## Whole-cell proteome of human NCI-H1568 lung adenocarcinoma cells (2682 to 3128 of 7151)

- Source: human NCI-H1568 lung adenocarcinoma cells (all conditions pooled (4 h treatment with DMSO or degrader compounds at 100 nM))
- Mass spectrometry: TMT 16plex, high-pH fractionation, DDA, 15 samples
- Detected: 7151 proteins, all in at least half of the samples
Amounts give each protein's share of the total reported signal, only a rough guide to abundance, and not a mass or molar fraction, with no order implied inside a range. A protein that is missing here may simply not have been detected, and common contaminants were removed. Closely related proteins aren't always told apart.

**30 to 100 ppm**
- AACS Acetoacetyl-CoA synthetase [Q86V21]
- AARS2 Alanine--tRNA ligase, mitochondrial [Q5JTZ9]
- ABCC1 Multidrug resistance-associated protein 1 [P33527]
- ABHD14B Putative protein-lysine deacylase ABHD14B [Q96IU4]
- ABHD16A Phosphatidylserine lipase ABHD16A [O95870]
- ABRAXAS2 BRISC complex subunit Abraxas 2 [Q15018]
- ACADM Medium-chain specific acyl-CoA dehydrogenase, mitochondrial [P11310]
- ACSL1 Long-chain-fatty-acid--CoA ligase 1 [P33121]
- ACSS2 Acetyl-coenzyme A synthetase, cytoplasmic [Q9NR19]
- ACY1 Aminoacylase-1 [Q03154]
- ADAM10 Disintegrin and metalloproteinase domain-containing protein 10 [O14672]
- ADAMTSL4 ADAMTS-like protein 4 [Q6UY14]
- ADD1 Alpha-adducin [P35611]
- AFTPH Aftiphilin [Q6ULP2]
- AK1 Adenylate kinase isoenzyme 1 [P00568]
- AKAP8 A-kinase anchor protein 8 [O43823]
- AKAP8L A-kinase anchor protein 8-like [Q9ULX6]
- AKTIP AKT-interacting protein [Q9H8T0]
- ALG5 Dolichyl-phosphate beta-glucosyltransferase [Q9Y673]
- ANKHD1 Ankyrin repeat and KH domain-containing protein 1 [Q8IWZ3]
- ANKLE2 Ankyrin repeat and LEM domain-containing protein 2 [Q86XL3]
- ANKRD28 Serine/threonine-protein phosphatase 6 regulatory ankyrin repeat subunit A [O15084]
- ANO10 Anoctamin-10 [Q9NW15]
- AP1S1 AP-1 complex subunit sigma-1A [P61966]
- APOO MICOS complex subunit MIC26 [Q9BUR5]
- APTX Aprataxin [Q7Z2E3]
- ARHGAP21 Rho GTPase-activating protein 21 [Q5T5U3]
- ARPIN Arpin [Q7Z6K5]
- ASCC1 Activating signal cointegrator 1 complex subunit 1 [Q8N9N2]
- ASCC2 Activating signal cointegrator 1 complex subunit 2 [Q9H1I8]
- ATAD2B ATPase family AAA domain-containing protein 2B [Q9ULI0]
- ATG2B Autophagy-related protein 2 homolog B [Q96BY7]
- ATP5F1E/ATP5F1EP2 ATP synthase F(1) complex subunit epsilon, mitochondrial [P56381]
- ATP6V1E1/ATP6V1E2 V-type proton ATPase subunit E 1 [P36543]
- BAG1 BAG family molecular chaperone regulator 1 [Q99933]
- BAX Apoptosis regulator BAX [Q07812]
- BCAP29 B-cell receptor-associated protein 29 [Q9UHQ4]
- BCL9L B-cell CLL/lymphoma 9-like protein [Q86UU0]
- BRCC3 Lys-63-specific deubiquitinase BRCC36 [P46736]
- BRD2 Bromodomain-containing protein 2 [P25440]
- C11orf98 Uncharacterized protein C11orf98 [E9PRG8]
- C1orf52 UPF0690 protein C1orf52 [Q8N6N3]
- CACTIN Splicing factor Cactin [Q8WUQ7]
- CAPN7 Calpain-7 [Q9Y6W3]
- CASP8 Caspase-8 [Q14790]
- CC2D1A Coiled-coil and C2 domain-containing protein 1A [Q6P1N0]
- CCDC50 Coiled-coil domain-containing protein 50 [Q8IVM0]
- CCNK Cyclin-K [O75909]
- CD47 Leukocyte surface antigen CD47 [Q08722]
- CDK2 Cyclin-dependent kinase 2 [P24941]
- CDK9 Cyclin-dependent kinase 9 [P50750]
- CDKAL1 Threonylcarbamoyladenosine tRNA methylthiotransferase [Q5VV42]
- CFAP20 Cilia- and flagella-associated protein 20 [Q9Y6A4]
- CFAP298 Cilia- and flagella-associated protein 298 [P57076]
- CFDP1 Craniofacial development protein 1 [Q9UEE9]
- CFL2 Cofilin-2 [Q9Y281]
- CGA Glycoprotein hormones alpha chain [P01215]
- CHID1 Chitinase domain-containing protein 1 [Q9BWS9]
- CHMP1A Charged multivesicular body protein 1a [Q9HD42]
- CHMP1B Charged multivesicular body protein 1b [Q7LBR1]
- CHUK Inhibitor of nuclear factor kappa-B kinase subunit alpha [O15111]
- CIAO1 Probable cytosolic iron-sulfur protein assembly protein CIAO1 [O76071]
- CKAP2 Cytoskeleton-associated protein 2 [Q8WWK9]
- CKMT1A Creatine kinase U-type, mitochondrial [P12532]
- CLCC1 Chloride channel CLIC-like protein 1 [Q96S66]
- CLPB Mitochondrial disaggregase [Q9H078]
- CMTR2 Cap-specific mRNA (nucleoside-2'-O-)-methyltransferase 2 [Q8IYT2]
- CNBP CCHC-type zinc finger nucleic acid binding protein [P62633]
- CNOT2 CCR4-NOT transcription complex subunit 2 [Q9NZN8]
- COASY Bifunctional coenzyme A synthase [Q13057]
- COBL Protein cordon-bleu [O75128]
- COL6A1 Collagen alpha-1(VI) chain [P12109]
- COX7A2L Cytochrome c oxidase subunit 7A2-like, mitochondrial [O14548]
- CPNE8 Copine-8 [Q86YQ8]
- CRYZL1 Quinone oxidoreductase-like protein 1 [O95825]
- CTCF Transcriptional repressor CTCF [P49711]
- CTNNAL1 Alpha-catulin [Q9UBT7]
- CWC22 Pre-mRNA-splicing factor CWC22 homolog [Q9HCG8]
- CYB5R1 NADH-cytochrome b5 reductase 1 [Q9UHQ9]
- CYTH3 Cytohesin-3 [O43739]
- DAGLB Diacylglycerol lipase-beta [Q8NCG7]
- DCP1A mRNA-decapping enzyme 1A [Q9NPI6]
- DCTN3 Dynactin subunit 3 [O75935]
- DCXR L-xylulose reductase [Q7Z4W1]
- DDR1 Epithelial discoidin domain-containing receptor 1 [Q08345]
- DDX51 ATP-dependent RNA helicase DDX51 [Q8N8A6]
- DFFA DNA fragmentation factor subunit alpha [O00273]
- DGKE Diacylglycerol kinase epsilon [P52429]
- DHCR7 7-dehydrocholesterol reductase [Q9UBM7]
- DHFR Dihydrofolate reductase [P00374]
- DHTKD1 2-oxoadipate dehydrogenase complex component E1 [Q96HY7]
- DHX32 Putative pre-mRNA-splicing factor ATP-dependent RNA helicase DHX32 [Q7L7V1]
- DHX33 ATP-dependent RNA helicase DHX33 [Q9H6R0]
- DHX34 Probable ATP-dependent RNA helicase DHX34 [Q14147]
- DHX35 Probable ATP-dependent RNA helicase DHX35 [Q9H5Z1]
- DIABLO Diablo IAP-binding mitochondrial protein [Q9NR28]
- DIMT1 Dimethyladenosine transferase [Q9UNQ2]
- DIS3L DIS3-like exonuclease 1 [Q8TF46]
- DMD Dystrophin [P11532]
- DOCK1 Dedicator of cytokinesis protein 1 [Q14185]
- DUT Deoxyuridine 5'-triphosphate nucleotidohydrolase, mitochondrial [P33316]
- EARS2 Nondiscriminating glutamyl-tRNA synthetase EARS2, mitochondrial [Q5JPH6]
- ECHDC1 Ethylmalonyl-CoA decarboxylase [Q9NTX5]
- EEF1E1 Eukaryotic translation elongation factor 1 epsilon-1 [O43324]
- EEFSEC Selenocysteine-specific elongation factor [P57772]
- EHMT1 Histone-lysine N-methyltransferase EHMT1 [Q9H9B1]
- EHMT2 Histone-lysine N-methyltransferase EHMT2 [Q96KQ7]
- EIF1AX/EIF1AY Eukaryotic translation initiation factor 1A, X-chromosomal [P47813]
- EIF4ENIF1 Eukaryotic translation initiation factor 4E transporter [Q9NRA8]
- EIPR1 EARP and GARP complex-interacting protein 1 [Q53HC9]
- ELMOD2 ELMO domain-containing protein 2 [Q8IZ81]
- EMC2 ER membrane protein complex subunit 2 [Q15006]
- ENAH Protein enabled homolog [Q8N8S7]
- ENDOG Endonuclease G, mitochondrial [Q14249]
- ENTPD1 Ectonucleoside triphosphate diphosphohydrolase 1 [P49961]
- EP400 E1A-binding protein p400 [Q96L91]
- EPB41 Protein 4.1 [P11171]
- EPHX2 Bifunctional epoxide hydrolase 2 [P34913]
- ERCC6 DNA excision repair protein ERCC-6 [Q03468]
- ERH Enhancer of rudimentary homolog [P84090]
- EXOC6 Exocyst complex component 6 [Q8TAG9]
- EXOSC5 Exosome complex component RRP46 [Q9NQT4]
- EXOSC9 Exosome complex component RRP45 [Q06265]
- FAR1 Fatty acyl-CoA reductase 1 [Q8WVX9]
- FBXL18 F-box/LRR-repeat protein 18 [Q96ME1]
- FBXO3 F-box only protein 3 [Q9UK99]
- FDFT1 Squalene synthase [P37268]
- FGD6 FYVE, RhoGEF and PH domain-containing protein 6 [Q6ZV73]
- FNBP1 Formin-binding protein 1 [Q96RU3]
- FNBP4 Formin-binding protein 4 [Q8N3X1]
- FNTA Protein farnesyltransferase/geranylgeranyltransferase type-1 subunit alpha [P49354]
- FPGT Fucose-1-phosphate guanylyltransferase [O14772]
- FUCA2 Plasma alpha-L-fucosidase [Q9BTY2]
- GABARAPL2 Gamma-aminobutyric acid receptor-associated protein-like 2 [P60520]
- GABPA GA-binding protein alpha chain [Q06546]
- GAR1 H/ACA ribonucleoprotein complex subunit 1 [Q9NY12]
- GCFC2 Intron Large complex component GCFC2 [P16383]
- GCSH Glycine cleavage system H protein, mitochondrial [P23434]
- GID8 Glucose-induced degradation protein 8 homolog [Q9NWU2]
- GINS3 DNA replication complex GINS protein PSF3 [Q9BRX5]
- GLMN Glomulin [Q92990]
- GLOD4 Glyoxalase domain-containing protein 4 [Q9HC38]
- GNAQ Guanine nucleotide-binding protein G(q) subunit alpha [P50148]
- GNPAT Dihydroxyacetone phosphate acyltransferase [O15228]
- GNPDA2 Glucosamine-6-phosphate deaminase 2 [Q8TDQ7]
- GOLM1 Golgi membrane protein 1 [Q8NBJ4]
- GSDME Gasdermin-E [O60443]
- GTF2E2 Transcription initiation factor IIE subunit beta [P29084]
- GTPBP1 GTP-binding protein 1 [O00178]
- H1-10 Histone H1.10 [Q92522]
- H2AC21 Histone H2A type 2-B [Q8IUE6]
- H6PD GDH/6PGL endoplasmic bifunctional protein [O95479]
- HACL1 2-hydroxyacyl-CoA lyase 1 [Q9UJ83]
- HDDC2 5'-deoxynucleotidase HDDC2 [Q7Z4H3]
- HDGFL3 Hepatoma-derived growth factor-related protein 3 [Q9Y3E1]
- HGH1 Protein HGH1 homolog [Q9BTY7]
- HLA-A HLA class I histocompatibility antigen, A alpha chain [P04439]
- HMGA2 High mobility group protein HMGI-C [P52926]
- HOOK2 Protein Hook homolog 2 [Q96ED9]
- HSF1 Heat shock factor protein 1 [Q00613]
- HYPK Huntingtin-interacting protein K [Q9NX55]
- ICAM1 Intercellular adhesion molecule 1 [P05362]
- IDH3G Isocitrate dehydrogenase [NAD] subunit gamma, mitochondrial [P51553]
- INTS14 Integrator complex subunit 14 [Q96SY0]
- INTS6 Integrator complex subunit 6 [Q9UL03]
- IPO11 Importin-11 [Q9UI26]
- IWS1 Protein IWS1 homolog [Q96ST2]
- JMJD6 Bifunctional arginine demethylase and lysyl-hydroxylase JMJD6 [Q6NYC1]
- JUNB Transcription factor JunB [P17275]
- K7EQZ3 Kunitz-type protease inhibitor 2
- KHDRBS3 KH domain-containing, RNA-binding, signal transduction-associated protein 3 [O75525]
- KIAA0319L Dyslexia-associated protein KIAA0319-like protein [Q8IZA0]
- KMT2D Histone-lysine N-methyltransferase 2D [O14686]
- LATS1 Serine/threonine-protein kinase LATS1 [O95835]
- LDLR Low-density lipoprotein receptor [P01130]
- LENG9 Leukocyte receptor cluster member 9 [Q96B70]
- LEO1 RNA polymerase-associated protein LEO1 [Q8WVC0]
- LLGL2 LLGL scribble cell polarity complex component 2 [Q6P1M3]
- LONP2 Lon protease homolog 2, peroxisomal [Q86WA8]
- LRCH3 DISP complex protein LRCH3 [Q96II8]
- LRRC57 Leucine-rich repeat-containing protein 57 [Q8N9N7]
- LRSAM1 E3 ubiquitin-protein ligase LRSAM1 [Q6UWE0]
- LSM14A Protein LSM14 homolog A [Q8ND56]
- LSM2 U6 snRNA-associated Sm-like protein LSm2 [Q9Y333]
- LSS Lanosterol synthase [P48449]
- LYPD3 Ly6/PLAUR domain-containing protein 3 [O95274]
- MAEA E3 ubiquitin-protein transferase MAEA [Q7L5Y9]
- MAGEA3 Melanoma-associated antigen 3 [P43357]
- MAN2B1 Lysosomal alpha-mannosidase [O00754]
- MAP3K7 Mitogen-activated protein kinase kinase kinase 7 [O43318]
- MBNL1 Muscleblind-like protein 1 [Q9NR56]
- MCCC2 Methylcrotonoyl-CoA carboxylase beta chain, mitochondrial [Q9HCC0]
- MCM3AP Germinal-center associated nuclear protein [O60318]
- MED1 Mediator of RNA polymerase II transcription subunit 1 [Q15648]
- MED24 Mediator of RNA polymerase II transcription subunit 24 [O75448]
- MEMO1 Protein MEMO1 [Q9Y316]
- MKRN2 E3 ubiquitin-protein ligase makorin-2 [Q9H000]
- MMTAG2 Multiple myeloma tumor-associated protein 2 [Q9BU76]
- MORC2 ATPase MORC2 [Q9Y6X9]
- MORC3 MORC family CW-type zinc finger protein 3 [Q14149]
- MORF4L1 Mortality factor 4-like protein 1 [Q9UBU8]
- MPI Mannose-6-phosphate isomerase [P34949]
- MPP7 MAGUK p55 subfamily member 7 [Q5T2T1]
- MROH1 Maestro heat-like repeat-containing protein family member 1 [Q8NDA8]
- MRPL1 Large ribosomal subunit protein uL1m [Q9BYD6]
- MRPL37 Large ribosomal subunit protein mL37 [Q9BZE1]
- MRPL38 Large ribosomal subunit protein mL38 [Q96DV4]
- MRPL39 Large ribosomal subunit protein mL39 [Q9NYK5]
- MRPL45 Large ribosomal subunit protein mL45 [Q9BRJ2]
- MRPS15 Small ribosomal subunit protein uS15m [P82914]
- MRPS25 Small ribosomal subunit protein mS25 [P82663]
- MRPS31 Small ribosomal subunit protein mS31 [Q92665]
- MT1E Metallothionein-1E [P04732]
- MTA1 Metastasis-associated protein MTA1 [Q13330]
- MTCL2 Microtubule cross-linking factor 2 [O94964]
- MTM1 Myotubularin [Q13496]
- MTMR6 Phosphatidylinositol-3,5-bisphosphate 3-phosphatase MTMR6 [Q9Y217]
- MTR Methionine synthase [Q99707]
- MTX1 Metaxin-1 [Q13505]
- NAV2 Neuron navigator 2 [Q8IVL1]
- NCAPG2 Condensin-2 complex subunit G2 [Q86XI2]
- NCOR1 Nuclear receptor corepressor 1 [O75376]
- NCSTN Nicastrin [Q92542]
- NDUFAF2 NADH dehydrogenase [ubiquinone] 1 alpha subcomplex assembly factor 2 [Q8N183]
- NDUFB10 NADH dehydrogenase [ubiquinone] 1 beta subcomplex subunit 10 [O96000]
- NDUFS3 NADH dehydrogenase [ubiquinone] iron-sulfur protein 3, mitochondrial [O75489]
- NDUFS8 NADH dehydrogenase [ubiquinone] iron-sulfur protein 8, mitochondrial [O00217]
- NEDD4L E3 ubiquitin-protein ligase NEDD4-like [Q96PU5]
- NEDD8-MDP1 Magnesium-dependent phosphatase 1 [E9PL57]
- NEO1 Neogenin [Q92859]
- NF2 Merlin [P35240]
- NFAT5 Nuclear factor of activated T-cells 5 [O94916]
- NGLY1 Peptide-N(4)-(N-acetyl-beta-glucosaminyl)asparagine amidase [Q96IV0]
- NHERF1 Na(+)/H(+) exchange regulatory cofactor NHE-RF1 [O14745]
- NIPSNAP3A Protein NipSnap homolog 3A [Q9UFN0]
- NMES1 Normal mucosa of esophagus-specific gene 1 protein [Q9C002]
- NMNAT1 Nicotinamide/nicotinic acid mononucleotide adenylyltransferase 1 [Q9HAN9]
- NOM1 Nucleolar MIF4G domain-containing protein 1 [Q5C9Z4]
- NQO2 Ribosyldihydronicotinamide dehydrogenase [quinone] [P16083]
- NSD2 Histone-lysine N-methyltransferase NSD2 [O96028]
- NSMCE2 E3 SUMO-protein ligase NSE2 [Q96MF7]
- NT5C3A Cytosolic 5'-nucleotidase 3A [Q9H0P0]
- NT5DC3 5'-nucleotidase domain-containing protein 3 [Q86UY8]
- NUF2 Kinetochore protein Nuf2 [Q9BZD4]
- NUP43 Nucleoporin Nup43 [Q8NFH3]
- OGFOD1 Prolyl 3-hydroxylase OGFOD1 [Q8N543]
- ORC1 Origin recognition complex subunit 1 [Q13415]
- OSGEP tRNA N6-adenosine threonylcarbamoyltransferase [Q9NPF4]
- OSTC Oligosaccharyltransferase complex subunit OSTC [Q9NRP0]
- PAFAH1B3 Platelet-activating factor acetylhydrolase IB subunit alpha1 [Q15102]
- PARP14 Protein mono-ADP-ribosyltransferase PARP14 [Q460N5]
- PAWR PRKC apoptosis WT1 regulator protein [Q96IZ0]
- PCLAF PCNA-associated factor [Q15004]
- PCYT2 Ethanolamine-phosphate cytidylyltransferase [Q99447]
- PDHX Pyruvate dehydrogenase protein X component, mitochondrial [O00330]
- PDPK1/PDPK2P 3-phosphoinositide-dependent protein kinase 1 [O15530]
- PDPR Pyruvate dehydrogenase phosphatase regulatory subunit, mitochondrial [Q8NCN5]
- PELO Protein pelota homolog [Q9BRX2]
- PEX11B Peroxisomal membrane protein 11B [O96011]
- PEX19 Peroxisomal biogenesis factor 19 [P40855]
- PFDN1 Prefoldin subunit 1 [O60925]
- PFN2 Profilin [G5E9Q6]
- PHF14 PHD finger protein 14 [O94880]
- PHF6 PHD finger protein 6 [Q8IWS0]
- PIEZO1 Piezo-type mechanosensitive ion channel component 1 [Q92508]
- PIK3C3 Phosphatidylinositol 3-kinase catalytic subunit type 3 [Q8NEB9]
- PIK3CB Phosphatidylinositol 4,5-bisphosphate 3-kinase catalytic subunit beta isoform [P42338]
- PIK3R4 Phosphoinositide 3-kinase regulatory subunit 4 [Q99570]
- PIN1 Peptidyl-prolyl cis-trans isomerase NIMA-interacting 1 [Q13526]
- PIP5K1A Phosphatidylinositol 4-phosphate 5-kinase type-1 alpha [Q99755]
- PLAUR Urokinase plasminogen activator surface receptor [Q03405]
- PLCG1 1-phosphatidylinositol 4,5-bisphosphate phosphodiesterase gamma-1 [P19174]
- PLD3 5'-3' exonuclease PLD3 [Q8IV08]
- PLEK2 Pleckstrin-2 [Q9NYT0]
- PLEKHA7 Pleckstrin homology domain-containing family A member 7 [Q6IQ23]
- PM20D2 Xaa-Arg dipeptidase [Q8IYS1]
- PML Protein PML [P29590]
- POFUT2 GDP-fucose protein O-fucosyltransferase 2 [Q9Y2G5]
- POLR1C DNA-directed RNA polymerases I and III subunit RPAC1 [O15160]
- POLR1F DNA-directed RNA polymerase I subunit RPA43 [Q3B726]
- POM121C Nuclear envelope pore membrane protein POM 121C [A8CG34]
- PPAN Suppressor of SWI4 1 homolog [Q9NQ55]
- PPIL3 Peptidyl-prolyl cis-trans isomerase-like 3 [Q9H2H8]
- PPIP5K2 Inositol hexakisphosphate and diphosphoinositol-pentakisphosphate kinase 2 [O43314]
- PPM1A Protein phosphatase 1A [P35813]
- PPM1F Protein phosphatase 1F [P49593]
- PPP1CA Serine/threonine-protein phosphatase PP1-alpha catalytic subunit [P62136]
- PPP1R2/PPP1R2B Protein phosphatase inhibitor 2 [P41236]
- PPP1R8 Nuclear inhibitor of protein phosphatase 1 [Q12972]
- PPP1R9B Neurabin-2 [Q96SB3]
- PPP4C Serine/threonine-protein phosphatase 4 catalytic subunit [P60510]
- PPP4R2 Serine/threonine-protein phosphatase 4 regulatory subunit 2 [Q9NY27]
- PRC1 Protein regulator of cytokinesis 1 [O43663]
- PRIM1 DNA primase small subunit [P49642]
- PRKAA2 5'-AMP-activated protein kinase catalytic subunit alpha-2 [P54646]
- PRKAB1 5'-AMP-activated protein kinase subunit beta-1 [Q9Y478]
- PRKCI Protein kinase C iota type [P41743]
- PRKRA Interferon-inducible double-stranded RNA-dependent protein kinase activator A [O75569]
- PRNP Major prion protein [P04156]
- PRPF39 Pre-mRNA-processing factor 39 [Q86UA1]
- PRPSAP1 Phosphoribosyl pyrophosphate synthase-associated protein 1 [Q14558]
- PRXL2A Peroxiredoxin-like 2A [Q9BRX8]
- PTCD1 Pentatricopeptide repeat-containing protein 1, mitochondrial [O75127]
- PTCD3 Small ribosomal subunit protein mS39 [Q96EY7]
- PTGR2 Prostaglandin reductase 2 [Q8N8N7]
- PTPN2 Tyrosine-protein phosphatase non-receptor type 2 [P17706]
- PTPN6 Tyrosine-protein phosphatase non-receptor type 6 [P29350]
- PUS1 Pseudouridylate synthase 1 homolog [Q9Y606]
- PVR Poliovirus receptor [P15151]
- QRSL1 Glutamyl-tRNA(Gln) amidotransferase subunit A, mitochondrial [Q9H0R6]
- RAB12 Ras-related protein Rab-12 [Q6IQ22]
- RAB13 Ras-related protein Rab-13 [P51153]
- RAB5A Ras-related protein Rab-5A [P20339]
- RABEP2 Rab GTPase-binding effector protein 2 [Q9H5N1]
- RANBP3 Ran-binding protein 3 [Q9H6Z4]
- RAP1A Ras-related protein Rap-1A [P62834]
- RAP2C Ras-related protein Rap-2c [Q9Y3L5]
- RASA3 Ras GTPase-activating protein 3 [Q14644]
- RASAL2 Ras GTPase-activating protein nGAP [Q9UJF2]
- RBM17 Splicing factor 45 [Q96I25]
- RBM3 RNA-binding protein 3 [P98179]
- RBM8A RNA-binding protein 8A [Q9Y5S9]
- RBMS1 RNA-binding motif, single-stranded-interacting protein 1 [P29558]
- RDH14 Retinol dehydrogenase 14 [Q9HBH5]
- RHOF Rho-related GTP-binding protein RhoF [Q9HBH0]
- RIC8A Chaperone Ric-8A [Q9NPQ8]
- RILPL1 RILP-like protein 1 [Q5EBL4]
- RIN1 Ras and Rab interactor 1 [Q13671]
- RING1 E3 ubiquitin-protein ligase RING1 [Q06587]
- RIOX2 Ribosomal oxygenase 2 [Q8IUF8]
- RNASEH2A Ribonuclease H2 subunit A [O75792]
- RNPS1 RNA-binding protein with serine-rich domain 1 [Q15287]
- RP2 Protein XRP2 [O75695]
- RPP30 Ribonuclease P protein subunit p30 [P78346]
- RPP38 Ribonuclease P protein subunit p38 [P78345]
- RPS20 Small ribosomal subunit protein uS10 [P60866]
- RPUSD2 Pseudouridylate synthase RPUSD2 [Q8IZ73]
- RRAS Ras-related protein R-Ras [P10301]
- S100A16 Protein S100-A16 [Q96FQ6]
- SAP30BP SAP30-binding protein [Q9UHR5]
- SCAF4 SR-related and CTD-associated factor 4 [O95104]
- SCARB1 Scavenger receptor class B member 1 [Q8WTV0]
- SDC4 Syndecan-4 [P31431]
- SEC11A Signal peptidase complex catalytic subunit SEC11A [P67812]
- SEC62 Translocation protein SEC62 [Q99442]
- SEPTIN10 Septin-10 [Q9P0V9]
- SEZ6L Seizure 6-like protein [Q9BYH1]
- SF3B6 Splicing factor 3B subunit 6 [Q9Y3B4]
- SFXN3 Sideroflexin-3 [Q9BWM7]
- SH3BGRL3 SH3 domain-binding glutamic acid-rich-like protein 3 [Q9H299]
- SH3GLB1 Endophilin-B1 [Q9Y371]
- SIRT1 NAD-dependent protein deacetylase sirtuin-1 [Q96EB6]
- SLC16A3 Monocarboxylate transporter 4 [O15427]
- SLC25A20 Mitochondrial carnitine/acylcarnitine carrier protein [O43772]
- SLC27A2 Long-chain fatty acid transport protein 2 [O14975]
- SLC27A6 Long-chain fatty acid transport protein 6 [Q9Y2P4]
- SLC38A1 Sodium-coupled neutral amino acid symporter 1 [Q9H2H9]
- SLC39A10 Zinc transporter ZIP10 [Q9ULF5]
- SLC7A1 High affinity cationic amino acid transporter 1 [P30825]
- SMARCA1 SWI/SNF-related matrix-associated actin-dependent regulator of chromatin subfamily A member 1 [P28370]
- SMC5 Structural maintenance of chromosomes protein 5 [Q8IY18]
- SMG5 Nonsense-mediated mRNA decay factor SMG5 [Q9UPR3]
- SMNDC1 Survival of motor neuron-related-splicing factor 30 [O75940]
- SNRPB2 U2 small nuclear ribonucleoprotein B'' [P08579]
- SNRPC U1 small nuclear ribonucleoprotein C [P09234]
- SNX17 Sorting nexin-17 [Q15036]
- SOD2 Superoxide dismutase [Mn], mitochondrial [P04179]
- SOWAHC Ankyrin repeat domain-containing protein SOWAHC [Q53LP3]
- SPAST Spastin [Q9UBP0]
- SPEN Msx2-interacting protein [Q96T58]
- SPG21 Maspardin [Q9NZD8]
- SPINT2 Kunitz-type protease inhibitor 2 [O43291]
- SPTY2D1 Protein SPT2 homolog [Q68D10]
- SRFBP1 Serum response factor-binding protein 1 [Q8NEF9]
- SSR4 Translocon-associated protein subunit delta [P51571]
- STAM2 Signal transducing adapter molecule 2 [O75886]
- STAMBP STAM-binding protein [O95630]
- STK10 Serine/threonine-protein kinase 10 [O94804]
- STK26 Serine/threonine-protein kinase 26 [Q9P289]
- STK4 Serine/threonine-protein kinase 4 [Q13043]
- STRN4 Striatin-4 [Q9NRL3]
- STUB1 E3 ubiquitin-protein ligase CHIP [Q9UNE7]
- STX4 Syntaxin-4 [Q12846]
- SUGP2 SURP and G-patch domain-containing protein 2 [Q8IX01]
- SULT1A4/SULT1A3 Sulfotransferase 1A4 [P0DMN0]
- SUPV3L1 ATP-dependent RNA helicase SUPV3L1, mitochondrial [Q8IYB8]
- TAB1 TGF-beta-activated kinase 1 and MAP3K7-binding protein 1 [Q15750]
- TACC2 Transforming acidic coiled-coil-containing protein 2 [O95359]
- TACO1 Translational activator of cytochrome c oxidase 1 [Q9BSH4]
- TANC1 Protein TANC1 [Q9C0D5]
- TANC2 Protein TANC2 [Q9HCD6]
- TCF20 Transcription factor 20 [Q9UGU0]
- TCF25 Ribosome quality control complex subunit TCF25 [Q9BQ70]
- TENM3 Teneurin-3 [Q9P273]
- TFG Protein TFG [Q92734]
- TFPI2 Tissue factor pathway inhibitor 2 [P48307]
- THOC6 THO complex subunit 6 [Q86W42]
- TIMM13 Mitochondrial import inner membrane translocase subunit Tim13 [Q9Y5L4]
- TIMM50 Mitochondrial import inner membrane translocase subunit TIM50 [Q3ZCQ8]
- TK1 Thymidine kinase, cytosolic [P04183]
- TMED5 Transmembrane emp24 domain-containing protein 5 [Q9Y3A6]
- TMEM30A Cell cycle control protein 50A [Q9NV96]
- TNS4 Tensin-4 [Q8IZW8]
- TOR1AIP2 Torsin-1A-interacting protein 2 [Q8NFQ8]
- TP53RK EKC/KEOPS complex subunit TP53RK [Q96S44]
- TRIM21 E3 ubiquitin-protein ligase TRIM21 [P19474]
- TRIM26 Tripartite motif-containing protein 26 [Q12899]
- TRPM4 Transient receptor potential cation channel subfamily M member 4 [Q8TD43]
- TSC2 Tuberin [P49815]
- TTC4 Tetratricopeptide repeat protein 4 [O95801]
- TTF2 Transcription termination factor 2 [Q9UNY4]
- TTI1 TELO2-interacting protein 1 homolog [O43156]
- TTK Dual specificity protein kinase TTK [P33981]
- TUBB8/TUBB8B Tubulin beta-8 chain [Q3ZCM7]
- TUBG1/TUBG2 Tubulin gamma-1 chain [P23258]
- TUT4 Terminal uridylyltransferase 4 [Q5TAX3]
- UBFD1 Ubiquitin domain-containing protein UBFD1 [O14562]
- UBR1 E3 ubiquitin-protein ligase UBR1 [Q8IWV7]
- UBR3 E3 ubiquitin-protein ligase UBR3 [Q6ZT12]
- UFM1 Ubiquitin-fold modifier 1 [P61960]
- UFSP2 Ufm1-specific protease 2 [Q9NUQ7]
- UPF3B Regulator of nonsense transcripts 3B [Q9BZI7]
- USP36 Ubiquitin carboxyl-terminal hydrolase 36 [Q9P275]
- UTP11 Probable U3 small nucleolar RNA-associated protein 11 [Q9Y3A2]
- UTP3 Something about silencing protein 10 [Q9NQZ2]
- VAMP7 Vesicle-associated membrane protein 7 [P51809]
- VPS26B Vacuolar protein sorting-associated protein 26B [Q4G0F5]
- VPS4B Vacuolar protein sorting-associated protein 4B [O75351]
- VPS52 Vacuolar protein sorting-associated protein 52 homolog [Q8N1B4]
- VPS53 Vacuolar protein sorting-associated protein 53 homolog [Q5VIR6]
- WDR26 WD repeat-containing protein 26 [Q9H7D7]
- WDR46 WD repeat-containing protein 46 [O15213]
- WDR70 WD repeat-containing protein 70 [Q9NW82]
- WDR74 WD repeat-containing protein 74 [Q6RFH5]
- WDR77 Methylosome protein WDR77 [Q9BQA1]
- WIZ WIZ zinc finger [M0QXA7]
- WRNIP1 ATPase WRNIP1 [Q96S55]
- XIAP E3 ubiquitin-protein ligase XIAP [P98170]
- XPR1 Solute carrier family 53 member 1 [Q9UBH6]
- YBX3 Y-box-binding protein 3 [P16989]
- YES1 Tyrosine-protein kinase Yes [P07947]
- YTHDC2 3'-5' RNA helicase YTHDC2 [Q9H6S0]
- ZC3H7A Zinc finger CCCH domain-containing protein 7A [Q8IWR0]
- ZC3H7B Zinc finger CCCH domain-containing protein 7B [Q9UGR2]
- ZCCHC3 Zinc finger CCHC domain-containing protein 3 [Q9NUD5]
- ZFC3H1 Zinc finger C3H1 domain-containing protein [O60293]
- ZNF207 BUB3-interacting and GLEBS motif-containing protein ZNF207 [O43670]